# MDL1 ATP-dependent permease MDL1, mitochondrial in Saccharomyces cerevisiae [P33310]

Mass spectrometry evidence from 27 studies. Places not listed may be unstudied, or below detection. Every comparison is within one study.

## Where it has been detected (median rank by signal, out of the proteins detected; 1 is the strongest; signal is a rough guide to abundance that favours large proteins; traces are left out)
* cultured cells; no. 2000 of 3900 (21 studies, middle half 1700 to 2400)

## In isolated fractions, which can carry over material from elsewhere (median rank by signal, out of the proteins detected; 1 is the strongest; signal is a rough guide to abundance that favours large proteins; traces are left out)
* cultured cells, mitochondria; no. 470 of 2100 (4 studies, 220 to 1000)
* cultured cells, carbonate-washed membranes; no. 580 of 2900 (1 study)
* cultured cells, vacuolar membrane; no. 760 of 2600 (1 study)

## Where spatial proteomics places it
* mitochondrion; yeast cells

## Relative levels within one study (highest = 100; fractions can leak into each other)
* fractions of cultured cells: carbonate-washed membranes 100, ER membranes, Rtn1 immunoisolation 85, crude membranes 42, whole 31
* fractions of cultured cells: 3,000 g pellet 100, 1,000 g pellet 86, 6,000 g pellet 21

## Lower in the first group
* mitochondria isolated from Saccharomyces cerevisiae YPH499 cells; 37 °C vs 23 °C in wild type: 1.7× (n=4)

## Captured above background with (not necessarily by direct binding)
* GFP-Trap pull-downs from baker's yeast cells; Pwp2-GFP pull-down vs GFP alone, both with empty vector: quantified only in Pwp2 ev (n=4)
* anti-V5 pull-downs of V5-Pdr3 from W303 yeast cells vs anti-V5 pull-downs from W303 yeast cells (no V5 tag control); V5-Pdr3 pull-down vs untagged control, both under import stress: 4× (n=2)

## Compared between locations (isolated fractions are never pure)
* Saccharomyces cerevisiae cells expressing Elo3 bait grown in SCD complete medium; Elo3-isolated ER membranes vs whole cell lysate: 8× higher (n=3)
* Saccharomyces cerevisiae cells expressing Rtn1 bait grown in SCD complete medium; Rtn1-isolated ER membranes vs whole cell lysate: 6.3× higher (n=3)